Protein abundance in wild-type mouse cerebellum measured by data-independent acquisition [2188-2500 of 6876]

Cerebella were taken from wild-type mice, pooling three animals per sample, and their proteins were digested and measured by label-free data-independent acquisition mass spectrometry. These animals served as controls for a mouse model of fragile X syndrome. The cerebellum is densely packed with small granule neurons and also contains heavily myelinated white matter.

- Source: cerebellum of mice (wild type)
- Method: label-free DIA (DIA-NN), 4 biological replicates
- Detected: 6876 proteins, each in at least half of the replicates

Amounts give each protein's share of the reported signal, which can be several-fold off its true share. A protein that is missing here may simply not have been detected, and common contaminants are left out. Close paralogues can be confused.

gene name	accession	description	amount (ppm)
Mta2	Q9R190	Metastasis-associated protein MTA2	49
Kbtbd11	Q8BNW9	Kelch repeat and BTB domain-containing protein 11	49
Mtap	Q9CQ65	S-methyl-5'-thioadenosine phosphorylase	49
Mtss2	Q6P9S0	Protein MTSS 2	49
Rcc1	Q8VE37	Regulator of chromosome condensation	49
Ubxn1	Q922Y1	UBX domain-containing protein 1	49
Gripap1	Q8VD04	GRIP1-associated protein 1	49
Wdr47	Q8CGF6	WD repeat-containing protein 47	49
Ly6h	Q9WUC3	Lymphocyte antigen 6H	49
Dpm1	O70152	Dolichol-phosphate mannosyltransferase subunit 1	49
Acbd3	Q8BMP6	Golgi resident protein GCP60	49
Hip1r	Q9JKY5	Huntingtin-interacting protein 1-related protein	49
Cryl1	Q99KP3	Lambda-crystallin homolog	49
Lbr	Q3U9G9	Delta(14)-sterol reductase LBR	49
Uqcc2	Q9CQY6	Ubiquinol-cytochrome c reductase complex assembly factor 2	49
Lrrc47	Q505F5	Leucine-rich repeat-containing protein 47	49
Abcf1	Q6P542	ATP-binding cassette sub-family F member 1	49
Ndufa11	Q9D8B4	NADH dehydrogenase [ubiquinone] 1 alpha subcomplex subunit 11	49
Serpinh1	P19324	Serpin H1	49
Ilkap	Q8R0F6	Integrin-linked kinase-associated serine/threonine phosphatase 2C	49
Sf3a3	Q9D554	Splicing factor 3A subunit 3	49
Plppr4	Q7TME0	Phospholipid phosphatase-related protein type 4	49
Clip2	Q9Z0H8	CAP-Gly domain-containing linker protein 2	49
Htatsf1	Q8BGC0	17S U2 SnRNP complex component HTATSF1	49
Mpp1	P70290	55 kDa erythrocyte membrane protein	49
Kif3b	Q61771	Kinesin-like protein KIF3B	49
Abcb7	Q61102	Iron-sulfur clusters transporter ABCB7, mitochondrial	49
Atp9a	O70228	Probable phospholipid-transporting ATPase IIA	49
Stk24	Q99KH8	Serine/threonine-protein kinase 24	49
Abhd10	Q6PE15	Palmitoyl-protein thioesterase ABHD10, mitochondrial	49
Rasa3	Q60790	Ras GTPase-activating protein 3	49
Sec13	Q9D1M0	Protein SEC13 homolog	49
Rnf14	Q9JI90	E3 ubiquitin-protein ligase RNF14	49
Gstk1	Q9DCM2	Glutathione S-transferase kappa 1	49
Gsto1	O09131	Glutathione S-transferase omega-1	49
Sptbn4	E9PX29	Spectrin beta chain	49
Wdr13	Q91V09	WD repeat-containing protein 13	49
Lamtor1	Q9CQ22	Ragulator complex protein LAMTOR1	48
Suox	Q8R086	Sulfite oxidase, mitochondrial	48
Map4k4	P97820	Mitogen-activated protein kinase kinase kinase kinase 4	48
Rdh14	Q9ERI6	Retinol dehydrogenase 14	48
Ppt1	O88531	Palmitoyl-protein thioesterase 1	48
Mapk14	P47811	Mitogen-activated protein kinase 14	48
Ehd4	Q9EQP2	EH domain-containing protein 4	48
Sf3a2	Q62203	Splicing factor 3A subunit 2	48
Mydgf	Q9CPT4	Myeloid-derived growth factor	48
Xpo7	Q9EPK7	Exportin-7	48
Sub1	P11031	Activated RNA polymerase II transcriptional coactivator p15	48
Usp15	Q8R5H1	Ubiquitin carboxyl-terminal hydrolase 15	48
Mccc1	Q99MR8	Methylcrotonoyl-CoA carboxylase subunit alpha, mitochondrial	48
Pmpca	Q9DC61	Mitochondrial-processing peptidase subunit alpha	48
Iap	P03975	IgE-binding protein	48
Ech1	O35459	Delta(3,5)-Delta(2,4)-dienoyl-CoA isomerase, mitochondrial	48
Wipi2	Q80W47	WD repeat domain phosphoinositide-interacting protein 2	48
Cyb5a	P56395	Cytochrome b5	48
Tomm22	Q9CPQ3	Mitochondrial import receptor subunit TOM22 homolog	48
Lmbrd2	Q8C561	G-protein coupled receptor-associated protein LMBRD2	48
Slc44a2	Q8BY89	Choline transporter-like protein 2	48
Dnttip2	Q8R2M2	Deoxynucleotidyltransferase terminal-interacting protein 2	48
Snrnp40	Q6PE01	U5 small nuclear ribonucleoprotein 40 kDa protein	48
Stx1a	O35526	Syntaxin-1A	47
Acadsb	Q9DBL1	Short/branched chain specific acyl-CoA dehydrogenase, mitochondrial	47
Vti1b	O88384	Vesicle transport through interaction with t-SNAREs homolog 1B	47
Smchd1	Q6P5D8	Structural maintenance of chromosomes flexible hinge domain-containing protein 1	47
Dhrs1	Q99L04	Dehydrogenase/reductase SDR family member 1	47
Eif4g2	Q62448	Eukaryotic translation initiation factor 4 gamma 2	47
Pef1	Q8BFY6	Peflin	47
Snw1	Q9CSN1	SNW domain-containing protein 1	47
Tom1	O88746	Target of Myb1 membrane trafficking protein	47
Tmem201	A2A8U2	Transmembrane protein 201	47
Crat	P47934	Carnitine O-acetyltransferase	47
Nherf2	Q9JHL1	Na(+)/H(+) exchange regulatory cofactor NHE-RF2	47
Emc10	Q3TAS6	ER membrane protein complex subunit 10	47
Nup188	Q6ZQH8	Nucleoporin NUP188	47
Fn3k	Q9ER35	Fructosamine-3-kinase	47
Agpat4	Q8K4X7	1-acyl-sn-glycerol-3-phosphate acyltransferase delta	47
Kalrn/Trio	A2CG49	Kalirin	47
Arl5a	Q80ZU0	ADP-ribosylation factor-like protein 5A	47
Srrm1	Q52KI8	Serine/arginine repetitive matrix protein 1	47
Rabggtb	P53612	Geranylgeranyl transferase type-2 subunit beta	47
Fnbp1	Q80TY0	Formin-binding protein 1	47
Lcmt1	A0A0U1RNF2	Leucine carboxyl methyltransferase 1	47
Pds5b	Q4VA53	Sister chromatid cohesion protein PDS5 homolog B	47
Trappc2l	Q9JME7	Trafficking protein particle complex subunit 2-like protein	47
Sec24c	G3X972	Sec24-related gene family, member C (S. cerevisiae)	47
Srp68	Q8BMA6	Signal recognition particle subunit SRP68	47
Phospho1	Q8R2H9	Phosphoethanolamine/phosphocholine phosphatase	46
Fbxo41	Q6NS60	F-box only protein 41	46
Psme1	P97371	Proteasome activator complex subunit 1	46
Brsk1	Q5RJI5	Serine/threonine-protein kinase BRSK1	46
Adam11	Q9R1V4	Disintegrin and metalloproteinase domain-containing protein 11	46
Clip1	Q922J3	CAP-Gly domain-containing linker protein 1	46
Lrrc57	Q9D1G5	Leucine-rich repeat-containing protein 57	46
Rabif	Q91X96	Guanine nucleotide exchange factor MSS4	46
Ctnna1	P26231	Catenin alpha-1	46
Ppih	Q9D868	Peptidyl-prolyl cis-trans isomerase H	46
Chordc1	Q9D1P4	Cysteine and histidine-rich domain-containing protein 1	46
Dnajb6	O54946	DnaJ homolog subfamily B member 6	46
Pcdh1	Q8CFX3	Protocadherin 1	46
Pdgfrb	P05622	Platelet-derived growth factor receptor beta	46
Arhgef7	Q9ES28	Rho guanine nucleotide exchange factor 7	46
Rbfox2/Rbfox1	Q8BP71	RNA binding protein fox-1 homolog 2	46
Hapln4	Q80WM4	Hyaluronan and proteoglycan link protein 4	46
Nup210	Q9QY81	Nuclear pore membrane glycoprotein 210	46
Rap1gap	A2ALS5	Rap1 GTPase-activating protein 1	46
Tjp2	Q9Z0U1	Tight junction protein 2	46
Slc17a6	Q8BLE7	Vesicular glutamate transporter 2	46
Lgi2	Q8K4Z0	Leucine-rich repeat LGI family member 2	46
Epdr1	Q99M71	Mammalian ependymin-related protein 1	46
Eloc	P83940	Elongin-C	46
Huwe1	Q7TMY8	E3 ubiquitin-protein ligase HUWE1	46
Fah	P35505	Fumarylacetoacetase	46
GOLGA7B	Q9D428	Golgin subfamily A member 7B	46
Prkce	P16054	Protein kinase C epsilon type	46
Cherp	Q8CGZ0	Calcium homeostasis endoplasmic reticulum protein	46
Brox	Q8K2Q7	BRO1 domain-containing protein BROX	45
Oplah	Q8K010	5-oxoprolinase	45
Coa3	Q9D2R6	Cytochrome c oxidase assembly factor 3 homolog, mitochondrial	45
Akr1b10	G5E895	Aldo-keto reductase family 1, member B10 (aldose reductase)	45
Tm9sf3	Q9ET30	Transmembrane 9 superfamily member 3	45
Acot9	Q9R0X4	Acyl-coenzyme A thioesterase 9, mitochondrial	45
Ylpm1	Q9R0I7	YLP motif-containing protein 1	45
Flot1	O08917	Flotillin-1	45
Agl	F8VPN4	Glycogen debranching enzyme	45
Pitpnc1	Q8K4R4	Cytoplasmic phosphatidylinositol transfer protein 1	45
Znf512	Q69Z99	Zinc finger protein 512	45
Trappc4	Q9ES56	Trafficking protein particle complex subunit 4	45
Eif3k	Q9DBZ5	Eukaryotic translation initiation factor 3 subunit K	45
Metap2	O08663	Methionine aminopeptidase 2	45
Uchl5	Q9WUP7	Ubiquitin carboxyl-terminal hydrolase isozyme L5	45
Cbr3	Q8K354	Carbonyl reductase [NADPH] 3	45
Uqcc3	Q8K2T4	Ubiquinol-cytochrome-c reductase complex assembly factor 3	45
Prcc	Q9EQC8	Papillary Renal Cell carcinoma (Translocation-associated)	45
Pcyt1a	P49586	Choline-phosphate cytidylyltransferase A	45
Tusc3	Q8BTV1	Dolichyl-diphosphooligosaccharide--protein glycosyltransferase subunit TUSC3	45
Cpox	P36552	Oxygen-dependent coproporphyrinogen-III oxidase, mitochondrial	45
Cyria	Q8BHZ0	CYFIP-related Rac1 interactor A	45
Naa50	Q6PGB6	N-alpha-acetyltransferase 50	45
Sec14l2	Q99J08	SEC14-like protein 2	45
Rab33b	O35963	Ras-related protein Rab-33B	45
Gmppb	Q8BTZ7	Mannose-1-phosphate guanylyltransferase catalytic subunit beta	45
Cygb	Q9CX80	Cytoglobin	45
Tle5	P63002	TLE family member 5	45
Slc30a9	Q5IRJ6	Proton-coupled zinc antiporter SLC30A9, mitochondrial	45
Adam10	O35598	Disintegrin and metalloproteinase domain-containing protein 10	45
Csnk2b	P67871	Casein kinase II subunit beta	45
Q91V76	Q91V76	Ester hydrolase C11orf54 homolog	45
Fbxo22	Q78JE5	F-box only protein 22	44
Aldh18a1	Q9Z110	Delta-1-pyrroline-5-carboxylate synthase	44
Acox1	Q9R0H0	Peroxisomal acyl-coenzyme A oxidase 1	44
Unc13a	Q4KUS2	Protein unc-13 homolog A	44
Ctbp2	P56546	C-terminal-binding protein 2	44
Slc38a1	Q8K2P7	Sodium-coupled neutral amino acid symporter 1	44
Atp6ap1	Q9R1Q9	V-type proton ATPase subunit S1	44
Nsg1	Q62092	Neuronal vesicle trafficking-associated protein 1	44
Pgm2	Q7TSV4	Phosphopentomutase	44
Ptprj	Q64455	Receptor-type tyrosine-protein phosphatase eta	44
Acsl1	P41216	Long-chain-fatty-acid--CoA ligase 1	44
Snx1	Q9WV80	Sorting nexin-1	44
C2cd2l	Q80X80	Phospholipid transfer protein C2CD2L	44
Sf3b5	Q923D4	Splicing factor 3B subunit 5	44
Map2k3/Map2k6	O09110	Dual specificity mitogen-activated protein kinase kinase 3	44
Tfam	P40630	Transcription factor A, mitochondrial	44
Phax	Q9JJT9	Phosphorylated adapter RNA export protein	44
Csnk1d/Csnk1e	Q9DC28	Casein kinase I isoform delta	44
Ap3s2	Q8BSZ2	AP-3 complex subunit sigma-2	44
Gclc	P97494	Glutamate--cysteine ligase catalytic subunit	44
Frmd8	Q3UFK8	FERM domain-containing protein 8	44
Cpne1	Q8C166	Copine-1	44
Lsm12	Q9D0R8	Protein LSM12	44
Arrb1	Q8BWG8	Beta-arrestin-1	44
Rundc3a	O08576	RUN domain-containing protein 3A	44
Vac14	Q80WQ2	Protein VAC14 homolog	44
Ptrhd1	D3Z4S3	Putative peptidyl-tRNA hydrolase PTRHD1	44
Cstf2	Q8BIQ5	Cleavage stimulation factor subunit 2	44
Glipr2	Q9CYL5	Golgi-associated plant pathogenesis-related protein 1	44
Prpf3	Q922U1	U4/U6 small nuclear ribonucleoprotein Prp3	44
Q8C3W1	Q8C3W1	Uncharacterized protein C1orf198 homolog	44
Iqsec2	Q5DU25	IQ motif and SEC7 domain-containing protein 2	44
Anks1b	Q8BIZ1	Ankyrin repeat and sterile alpha motif domain-containing protein 1B	44
Ptdss2	Q9Z1X2	Phosphatidylserine synthase 2	44
Pgrmc2	Q80UU9	Membrane-associated progesterone receptor component 2	44
Impdh2	P24547	Inosine-5'-monophosphate dehydrogenase 2	44
Srp14	P16254	Signal recognition particle 14 kDa protein	44
Rab8b	P61028	Ras-related protein Rab-8B	44
Rprd1b	Q9CSU0	Regulation of nuclear pre-mRNA domain-containing protein 1B	44
Abtb3	Q6GQW0	Ankyrin repeat- and BTB/POZ domain-containing protein 3	44
Pgap1	Q3UUQ7	GPI inositol-deacylase	43
Pde4b	B1AWC9	Phosphodiesterase	43
Afdn	Q9QZQ1	Afadin	43
Ppp6r3	Q922D4	Serine/threonine-protein phosphatase 6 regulatory subunit 3	43
Srp54	P14576	Signal recognition particle subunit SRP54	43
Vma21	Q78T54	Vacuolar ATPase assembly integral membrane protein Vma21	43
Acaca	Q5SWU9	Acetyl-CoA carboxylase 1	43
Inpp5f	Q8CDA1	Phosphatidylinositide phosphatase SAC2	43
Dlg3	P70175	Disks large homolog 3	43
Gnpda1	O88958	Glucosamine-6-phosphate deaminase 1	43
Exoc3	Q6KAR6	Exocyst complex component 3	43
Mybpc1	A0A571BEN1	Myosin-binding protein C, slow-type	43
Nedd4	P46935	E3 ubiquitin-protein ligase NEDD4	43
Bcas2	Q9D287	Pre-mRNA-splicing factor SPF27	43
Asns	Q61024	Asparagine synthetase [glutamine-hydrolyzing]	43
Ndufb7	Q9CR61	NADH dehydrogenase [ubiquinone] 1 beta subcomplex subunit 7	43
Sphkap	Q6NSW3	A-kinase anchor protein SPHKAP	43
Kif3a	P28741	Kinesin-like protein KIF3A	43
Xrn2	Q9DBR1	5'-3' exoribonuclease 2	43
Tia1	P52912	Cytotoxic granule associated RNA binding protein TIA1	43
Luzp1	Q8R4U7	Leucine zipper protein 1	43
Lamp2	P17047	Lysosome-associated membrane glycoprotein 2	43
Gar1	Q9CY66	H/ACA ribonucleoprotein complex subunit 1	43
Creld1	Q91XD7	Protein disulfide isomerase Creld1	43
Cdh13	Q9WTR5	Cadherin-13	43
Rtn4ip1	Q924D0	NAD(P)H oxidoreductase RTN4IP1, mitochondrial	43
Abhd6	Q8R2Y0	Monoacylglycerol lipase ABHD6	43
Lgi3	Q8K406	Leucine-rich repeat LGI family member 3	43
Pld3	O35405	5'-3' exonuclease PLD3	43
Fermt2	Q8CIB5	Fermitin family homolog 2	43
Svip	Q3UZP4	Small VCP/p97-interacting protein	43
Myh14	Q6URW6	Myosin-14	42
Sik3	Q6P4S6	Serine/threonine-protein kinase SIK3	42
Ttll12	Q3UDE2	Tubulin--tyrosine ligase-like protein 12	42
Eif2a	Q8BJW6	Eukaryotic translation initiation factor 2A	42
Rabac1	Q9Z0S9	Prenylated Rab acceptor protein 1	42
Dnajc3	Q91YW3	DnaJ homolog subfamily C member 3	42
Eif5b	Q05D44	Eukaryotic translation initiation factor 5B	42
Lsm14b	Q8CGC4	Protein LSM14 homolog B	42
Me2	Q99KE1	NAD-dependent malic enzyme, mitochondrial	42
Trappc9	Q3U0M1	Trafficking protein particle complex subunit 9	42
Emc3	Q99KI3	ER membrane protein complex subunit 3	42
Nxn	P97346	Nucleoredoxin	42
Tbc1d24	Q3UUG6	TBC1 domain family member 24	42
Neo1	P97798	Neogenin	42
Arap1	Q4LDD4	Arf-GAP with Rho-GAP domain, ANK repeat and PH domain-containing protein 1	42
Itm2b	O89051	Integral membrane protein 2B	42
Pfdn4	Q3UWL8	Prefoldin subunit 4	42
Sarm1	Q6PDS3	NAD(+) hydrolase SARM1	42
Eef1e1	Q9D1M4	Eukaryotic translation elongation factor 1 epsilon-1	42
Stxbp5	Q8K400	Syntaxin-binding protein 5	42
Mob1b/Mob1a	Q8BPB0	MOB kinase activator 1B	42
Plekho2	Q8K124	Pleckstrin homology domain-containing family O member 2	42
Slc29a1	Q9JIM1	Equilibrative nucleoside transporter 1	42
Selenoh	Q3UQA7	Selenoprotein H	42
Cpsf3	Q9QXK7	Cleavage and polyadenylation specificity factor subunit 3	42
Pycr2	Q922Q4	Pyrroline-5-carboxylate reductase 2	42
Csnk1g1/Csnk1g2/Csnk1g3	Q8BTH8	Casein kinase I isoform gamma-1	42
Lysmd1	Q9D0E3	LysM and putative peptidoglycan-binding domain-containing protein 1	42
Cmtm5	Q9D6G9	CKLF-like MARVEL transmembrane domain-containing protein 5	42
Ubap2l	Q80X50	Ubiquitin-associated protein 2-like	41
Nras/Hras	P08556	GTPase NRas	41
Anxa2	P07356	Annexin A2	41
Plgrkt	Q9D3P8	Plasminogen receptor (KT)	41
Casp3	P70677	Caspase-3	41
Myo1c	Q9WTI7	Unconventional myosin-Ic	41
Rab12	P35283	Ras-related protein Rab-12	41
Tial1	P70318	Nucleolysin TIAR	41
Nedd4l	Q8CFI0	E3 ubiquitin-protein ligase NEDD4-like	41
Armc6	Q8BNU0	Armadillo repeat-containing protein 6	41
Patj	Q63ZW7	InaD-like protein	41
Lpgat1	Q91YX5	Acyl-CoA:lysophosphatidylglycerol acyltransferase 1	41
Hibch	Q8QZS1	3-hydroxyisobutyryl-CoA hydrolase, mitochondrial	41
Tacc2	Q9JJG0	Transforming acidic coiled-coil-containing protein 2	41
Armc10	Q9D0L7	Armadillo repeat-containing protein 10	41
Mindy2	Q6PDI6	Ubiquitin carboxyl-terminal hydrolase MINDY-2	41
Rapgef4	Q9EQZ6	Rap guanine nucleotide exchange factor 4	41
Nid1	P10493	Nidogen-1	41
Cox7a1	P56392	Cytochrome c oxidase subunit 7A1, mitochondrial	41
Mccc2	Q3ULD5	Methylcrotonoyl-CoA carboxylase beta chain, mitochondrial	41
Eid2	Q6X7S9	EP300-interacting inhibitor of differentiation 2	41
Rab34	Q64008	Ras-related protein Rab-34	41
Prpf31	Q8CCF0	U4/U6 small nuclear ribonucleoprotein Prp31	41
Ppfia4	B8QI36	Liprin-alpha 4	41
Echdc1	Q9D9V3	Ethylmalonyl-CoA decarboxylase	41
Asah1	Q9WV54	Acid ceramidase	41
Ncbp1	Q3UYV9	Nuclear cap-binding protein subunit 1	41
Msrb2	Q78J03	Methionine-R-sulfoxide reductase B2, mitochondrial	41
Exoc5	Q3TPX4	Exocyst complex component 5	41
Cdc42ep1	Q91W92	Cdc42 effector protein 1	41
Raver1	Q9CW46	Ribonucleoprotein PTB-binding 1	41
Akr1b7	P21300	Aldo-keto reductase family 1 member B7	41
Exog	Q8C163	Nuclease EXOG, mitochondrial	40
Nqo1	Q64669	NAD(P)H dehydrogenase [quinone] 1	40
Dhrs7b	Q99J47	Dehydrogenase/reductase SDR family member 7B	40
Rsu1	Q01730	Ras suppressor protein 1	40
Pdpk1	Q9Z2A0	3-phosphoinositide-dependent protein kinase 1	40
Pdxdc1	Q99K01	Pyridoxal-dependent decarboxylase domain-containing protein 1	40
Sf3b4	Q8QZY9	Splicing factor 3B subunit 4	40
Smu1	Q3UKJ7	WD40 repeat-containing protein SMU1	40
Adcy1	O88444	Adenylate cyclase type 1	40
Mogs	Q80UM7	Mannosyl-oligosaccharide glucosidase	40
Exoc4	O35382	Exocyst complex component 4	40
Prrc2a	Q7TSC1	Protein PRRC2A	40
Tmem43	Q9DBS1	Transmembrane protein 43	40
Bag5	Q8CI32	BAG family molecular chaperone regulator 5	40
Gamt	O35969	Guanidinoacetate N-methyltransferase	40
Nup214	Q80U93	Nuclear pore complex protein Nup214	40
Mrpl38	Q8K2M0	Large ribosomal subunit protein mL38	40
Wdr77	Q99J09	Methylosome protein WDR77	40
Rims4	P60191	Regulating synaptic membrane exocytosis protein 4	40
Gng7	Q61016	Guanine nucleotide-binding protein G(I)/G(S)/G(O) subunit gamma-7	40
Hmgn3	Q9DCB1	High mobility group nucleosome-binding domain-containing protein 3	40
Pip4k2c	Q91XU3	Phosphatidylinositol 5-phosphate 4-kinase type-2 gamma	40
Asap2	Q7SIG6	Arf-GAP with SH3 domain, ANK repeat and PH domain-containing protein 2	40
Cul4a	Q3TCH7	Cullin-4A	40
Ttc7b	E9Q6P5	Tetratricopeptide repeat protein 7B	40
Atg7	Q9D906	Ubiquitin-like modifier-activating enzyme ATG7	40
Numb	Q9QZS3	Protein numb homolog	40
Syt3	O35681	Synaptotagmin-3	40
D2hgdh	Q8CIM3	D-2-hydroxyglutarate dehydrogenase, mitochondrial	40
Coro7	Q9D2V7	Coronin-7	40
Wdfy1	E9Q4P1	WD repeat and FYVE domain-containing protein 1	40
Gmds	Q8K0C9	GDP-mannose 4,6 dehydratase	40
Tmem263	Q9DAM7	Transmembrane protein 263	40
Rgs7bp	Q8BQP9	Regulator of G-protein signaling 7-binding protein	40